Mytilus galloprovincialis MGAL_10B071448 – Large ribosomal subunit protein uL13 [A0A8B6G7J5]

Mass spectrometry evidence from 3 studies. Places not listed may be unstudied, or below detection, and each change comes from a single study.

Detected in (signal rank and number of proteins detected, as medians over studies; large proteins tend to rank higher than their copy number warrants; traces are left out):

  oocytes | no. 360 of 2700 (1 study)
  gill | no. 440 of 3600 (1 study)
  hemocytes | no. 280 of 1100 (1 study)